**IFRD1 Interferon-related developmental regulator 1, Sus scrofa**

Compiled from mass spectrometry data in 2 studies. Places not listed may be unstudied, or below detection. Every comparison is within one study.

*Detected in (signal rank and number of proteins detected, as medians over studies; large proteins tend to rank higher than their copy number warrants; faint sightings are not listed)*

- longissimus dorsi muscle; #1600 of 5100 (1 study)
- pancreas; #3300 of 6900 (1 study)

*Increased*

- 6 months vs 0 months old, large-body Lijiang pigs, in longissimus dorsi muscle of large-body Lijiang pigs: 3.7-fold (n=3)